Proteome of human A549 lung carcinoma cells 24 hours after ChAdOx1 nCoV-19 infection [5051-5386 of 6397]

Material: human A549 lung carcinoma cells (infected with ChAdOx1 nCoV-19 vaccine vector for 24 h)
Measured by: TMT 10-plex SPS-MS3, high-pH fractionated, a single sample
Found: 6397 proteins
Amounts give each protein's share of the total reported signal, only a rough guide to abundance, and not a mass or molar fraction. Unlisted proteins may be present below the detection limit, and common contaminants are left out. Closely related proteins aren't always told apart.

rank	gene name	accession	amount (ppm)
5051	EAPP	Q56P03	19
5052	ZNF451	Q9Y4E5	19
5053	UNC119	Q13432	19
5054	PLAU	P00749	19
5055	BPGM	P07738	19
5056	JUND	P17535	19
5057	PUS7L	Q9H0K6	19
5058	PHF21A	Q96BD5	19
5059	NAGLU	P54802	19
5060	CDCA5	Q96FF9	19
5061	INPP5D	Q92835	19
5062	DTL	Q9NZJ0	19
5063	PTBP2	Q9UKA9	19
5064	INO80	Q9ULG1	19
5065	ZNF618	Q5T7W0	19
5066	MON1B	Q7L1V2	19
5067	PRMT7	Q9NVM4	19
5068	STX6	O43752	19
5069	AGTRAP	Q6RW13	19
5070	ALKBH6	Q3KRA9	19
5071	MFSD5	Q6N075	19
5072	TMEM41A	Q96HV5	19
5073	C2orf69	Q8N8R5	19
5074	FCF1	Q9Y324	19
5075	EEF1D	P29692	19
5076	LTBP1	Q14766	19
5077	PALD1	Q9ULE6	19
5078	C18orf21	Q32NC0	19
5079	PET100	P0DJ07	19
5080	TMEM87B	Q96K49	19
5081	SZRD1	Q7Z422	19
5082	POLB	P06746	19
5083	TRPM4	Q8TD43	19
5084	PNPLA2	Q96AD5	19
5085	SNX11	Q9Y5W9	19
5086	CRTC3	Q6UUV7	19
5087	PARS2	Q7L3T8	19
5088	RNF149	Q8NC42	19
5089	GPT2	Q8TD30	19
5090	DHX33	Q9H6R0	19
5091	FAM20B	O75063	19
5092	SYNPO2	Q9UMS6	19
5093	SPTBN2	O15020	19
5094	FIGNL1	Q6PIW4	19
5095	NAT14	Q8WUY8	19
5096	ASB9	Q96DX5	19
5097	TMEM11	P17152	19
5098	CRABP2	P29373	19
5099	DCAKD	Q8WVC6	19
5100	ADGRG1	Q9Y653	19
5101	GON4L	Q3T8J9	19
5102	FUT8	Q9BYC5	19
5103	DUS1L	Q6P1R4	19
5104	COL1A2	P08123	18
5105	BDH2	Q9BUT1	18
5106	BICRA	Q9NZM4	18
5107	C6orf120	Q7Z4R8	18
5108	SNRPF	P62306	18
5109	EXO1	Q9UQ84	18
5110	MARCHF5	Q9NX47	18
5111	TMEM14C	Q9P0S9	18
5112	FANCL	Q9NW38	18
5113	HMG20A	Q9NP66	18
5114	PRKCE	Q02156	18
5115	CKS2	P33552	18
5116	IRAK4	Q9NWZ3	18
5117	MBD1	Q9UIS9	18
5118	INPP5A	Q14642	18
5119	GPRIN1	Q7Z2K8	18
5120	POP5	Q969H6	18
5121	ARHGAP28	Q9P2N2	18
5122	SUPT7L	O94864	18
5123	IPO13	O94829	18
5124	PAN2	Q504Q3	18
5125	COMMD8	Q9NX08	18
5126	PNKD	Q8N490	18
5127	ARNT	P27540	18
5128	RIPOR1	Q6ZS17	18
5129	VPS13D	Q5THJ4	18
5130	PPP1R18	Q6NYC8	18
5131	MRGBP	Q9NV56	18
5132	TRMT13	Q9NUP7	18
5133	HERPUD1	Q15011	18
5134	AGAP3	Q96P47	18
5135	LRP10	Q7Z4F1	18
5136	FER	P16591	18
5137	GMNN	O75496	18
5138	PRKAG2	Q9UGJ0	18
5139	CNOT4	O95628	18
5140	TYW5	A2RUC4	18
5141	COX19	Q49B96	18
5142	GPAM	Q9HCL2	18
5143	SLC35A1	P78382	18
5144	TEX2	Q8IWB9	18
5145	TTC7A	Q9ULT0	18
5146	AMDHD1	Q96NU7	18
5147	TSR2	Q969E8	18
5148	ZFYVE19	Q96K21	18
5149	PCBD2	Q9H0N5	18
5150	RGPD5	Q99666	18
5151	COQ6	Q9Y2Z9	18
5152	UBE2A	P49459	18
5153	TJAP1	Q5JTD0	18
5154	C2CD3	Q4AC94	18
5155	FBLN1	P23142	18
5156	ASF1B	Q9NVP2	18
5157	KDM4A	O75164	18
5158	MRPL18	Q9H0U6	18
5159	DUSP11	O75319	18
5160	POLR2K	P53803	18
5161	DCUN1D3	Q8IWE4	18
5162	ABHD4	Q8TB40	18
5163	ALG3	Q92685	18
5164	LRRK2	Q5S007	18
5165	PLPP6	Q8IY26	18
5166	CENPO	Q9BU64	18
5167	MKRN1	Q9UHC7	18
5168	FAM120C	Q9NX05	18
5169	SMYD2	Q9NRG4	17
5170	INPP5F	Q9Y2H2	17
5171	RAD51C	O43502	17
5172	MARCHF6	O60337	17
5173	TRIM21	P19474	17
5174	SFT2D2	O95562	17
5175	WIPF1	O43516	17
5176	ACYP2	P14621	17
5177	MTNAP1	Q9BSJ5	17
5178	MB21D2	Q8IYB1	17
5179	TMEM17	Q86X19	17
5180	TPPP3	Q9BW30	17
5181	DUSP23	Q9BVJ7	17
5182	NAA38	Q9BRA0	17
5183	KEAP1	Q14145	17
5184	VLDLR	P98155	17
5185	TTC9C	Q8N5M4	17
5186	SERGEF	Q9UGK8	17
5187	POLR2M	Q6EEV4	17
5188	PHC2	Q8IXK0	17
5189	PYGO2	Q9BRQ0	17
5190	PLXND1	Q9Y4D7	17
5191	TONSL	Q96HA7	17
5192	AEBP2	Q6ZN18	17
5193	CCNL2	Q96S94	17
5194	DPM3	Q9P2X0	17
5195	MAPKAP1	Q9BPZ7	17
5196	B3GALT6	Q96L58	17
5197	CHMP4C	Q96CF2	17
5198	OSBPL2	Q9H1P3	17
5199	LATS1	O95835	17
5200	CCDC174	Q6PII3	17
5201	TSTD2	Q5T7W7	17
5202	PTGES	O14684	17
5203	ZDHHC7	Q9NXF8	17
5204	UGT1A9	O60656	17
5205	TLCD4	Q96MV1	17
5206	PTPN13	Q12923	17
5207	SORT1	Q99523	17
5208	MAP1LC3B2	A6NCE7	17
5209	GKAP1	Q5VSY0	17
5210	SCAMP4	Q969E2	17
5211	TBC1D17	Q9HA65	17
5212	PRELID3B	Q9Y3B1	17
5213	SCAI	Q8N9R8	17
5214	KIF18B	Q86Y91	17
5215	KCTD18	Q6PI47	17
5216	MPRIP	Q6WCQ1	17
5217	GTF2A1	P52655	17
5218	ZNHIT3	Q15649	17
5219	SLC26A6	Q9BXS9	17
5220	PEX6	Q13608	17
5221	ABTB2	Q8N961	17
5222	LSM8	O95777	17
5223	MAP9	Q49MG5	17
5224	TFE3	P19532	17
5225	RAB23	Q9ULC3	17
5226	CPEB3	Q8NE35	17
5227	RPAP2	Q8IXW5	17
5228	CES1	P23141	17
5229	ME3	Q16798	17
5230	USP42	Q9H9J4	17
5231	FASTKD1	Q53R41	17
5232	STK38L	Q9Y2H1	17
5233	PUS3	Q9BZE2	17
5234	MAN1A2	O60476	17
5235	GRB14	Q14449	17
5236	PDF	Q9HBH1	17
5237	CALB2	P22676	17
5238	HMGXB4	Q9UGU5	17
5239	ATAD2B	Q9ULI0	17
5240	GPS1	Q13098	17
5241	SCAMP2	O15127	17
5242	MRPS21	P82921	17
5243	NFYA	P23511	17
5244	GGNBP2	Q9H3C7	17
5245	DPAGT1	Q9H3H5	17
5246	POLK	Q9UBT6	17
5247	APOBEC3C	Q9NRW3	17
5248	DERPC	P0CG12	17
5249	AGPAT2	O15120	17
5250	SH3BP5L	Q7L8J4	17
5251	ZBED1	O96006	17
5252	SLC39A7	Q92504	17
5253	GUF1	Q8N442	17
5254	MTO1	Q9Y2Z2	17
5255	FRA10AC1	Q70Z53	17
5256	KIAA1191	Q96A73	16
5257	GLUD2	P49448	16
5258	MICALL2	Q8IY33	16
5259	KCTD3	Q9Y597	16
5260	RPL36AL	Q969Q0	16
5261	LIMA1	Q9UHB6	16
5262	UBE2G2	P60604	16
5263	WDR13	Q9H1Z4	16
5264	TSC2	P49815	16
5265	RFT1	Q96AA3	16
5266	PLEKHF2	Q9H8W4	16
5267	FANCA	O15360	16
5268	RMND1	Q9NWS8	16
5269	TMEM9B	Q9NQ34	16
5270	ZNF669	Q96BR6	16
5271	SLC7A6OS	Q96CW6	16
5272	YIPF1	Q9Y548	16
5273	MRPL57	Q9BQC6	16
5274	TRAPPC6B	Q86SZ2	16
5275	FCGRT	P55899	16
5276	PMF1	Q6P1K2	16
5277	COMMD3	Q9UBI1	16
5278	CNOT8	Q9UFF9	16
5279	EVL	Q9UI08	16
5280	PCED1B	Q96HM7	16
5281	BRD1	O95696	16
5282	TRIM65	Q6PJ69	16
5283	ATG101	Q9BSB4	16
5284	PSEN1	P49768	16
5285	PDXP	Q96GD0	16
5286	TBC1D2B	Q9UPU7	16
5287	ABCA3	Q99758	16
5288	PXK	Q7Z7A4	16
5289	CLIC5	Q9NZA1	16
5290	ZNF248	Q8NDW4	16
5291	SPTA1	P02549	16
5292	ARFGEF3	Q5TH69	16
5293	TBC1D22B	Q9NU19	16
5294	RGS3	P49796	16
5295	ZNF280C	Q8ND82	16
5296	SNIP1	Q8TAD8	16
5297	ZNF518B	Q9C0D4	16
5298	FSD1	Q9BTV5	16
5299	ANGEL2	Q5VTE6	16
5300	MFHAS1	Q9Y4C4	16
5301	SLC20A1	Q8WUM9	16
5302	GPN2	Q9H9Y4	16
5303	PGS1	Q32NB8	16
5304	SLC7A6	Q92536	16
5305	SERINC1	Q9NRX5	16
5306	MICB	Q29980	16
5307	KDM5D	Q9BY66	16
5308	TTL	Q8NG68	16
5309	MED13	Q9UHV7	16
5310	VPS72	Q15906	16
5311	CDC37L1	Q7L3B6	16
5312	RTL8C	A6ZKI3	16
5313	CLEC16A	Q2KHT3	16
5314	TMEM179B	Q7Z7N9	16
5315	SLC35E3	Q7Z769	16
5316	PPP1R37	O75864	16
5317	PPP2R2D	Q66LE6	16
5318	CAMK1D	Q8IU85	16
5319	PPFIA2	O75334	16
5320	SLC23A1	Q9UHI7	15
5321	DNA2	P51530	15
5322	FBXO6	Q9NRD1	15
5323	COMTD1	Q86VU5	15
5324	TTC39C	Q8N584	15
5325	RPL26L1	Q9UNX3	15
5326	ITM2C	Q9NQX7	15
5327	MIEN1	Q9BRT3	15
5328	DYNC2I2	Q96EX3	15
5329	SLC12A9	Q9BXP2	15
5330	CEP112	Q8N8E3	15
5331	ZMYM1	Q5SVZ6	15
5332	SMOX	Q9NWM0	15
5333	PGAP4	Q9BRR3	15
5334	TIGD2	Q4W5G0	15
5335	POMGNT1	Q8WZA1	15
5336	ALKBH4	Q9NXW9	15
5337	HMGN3	Q15651	15
5338	CASP10	Q92851	15
5339	LIAT1	Q6ZQX7	15
5340	GNG11	P61952	15
5341	PPIC	P45877	15
5342	MLF2	Q15773	15
5343	PRPF39	Q86UA1	15
5344	PPP1R12B	O60237	15
5345	FAM117B	Q6P1L5	15
5346	GTF2H4	Q92759	15
5347	ZNF687	Q8N1G0	15
5348	BRCA2	P51587	15
5349	POT1	Q9NUX5	15
5350	NEMP1	O14524	15
5351	PSMB8	P28062	15
5352	MAX	P61244	15
5353	WEE1	P30291	15
5354	MINK1	Q8N4C8	15
5355	SPA17	Q15506	15
5356	ROR1	Q01973	15
5357	MCUB	Q9NWR8	15
5358	KDSR	Q06136	15
5359	TMEM135	Q86UB9	15
5360	PUM1	Q14671	15
5361	MBLAC2	Q68D91	15
5362	MCEE	Q96PE7	15
5363	GNA12	Q03113	15
5364	SARAF	Q96BY9	15
5365	NAA30	Q147X3	15
5366	C1RL	Q9NZP8	15
5367	DCBLD1	Q8N8Z6	15
5368	UBTD2	Q8WUN7	15
5369	TFPI	P10646	15
5370	ATP1A3	P13637	15
5371	RMND5A	Q9H871	15
5372	MGAT5	Q09328	15
5373	STARD3NL	O95772	15
5374	PIGX	Q8TBF5	15
5375	PAGR1	Q9BTK6	15
5376	MMP7	P09237	15
5377	ARL4C	P56559	15
5378	CCP110	O43303	15
5379	CA2	P00918	15
5380	HYKK	A2RU49	15
5381	ZNF146	Q15072	15
5382	RNF34	Q969K3	15
5383	GFOD2	Q3B7J2	15
5384	PCTP	Q9UKL6	15
5385	ABHD5	Q8WTS1	15
5386	PGAP3	Q96FM1	15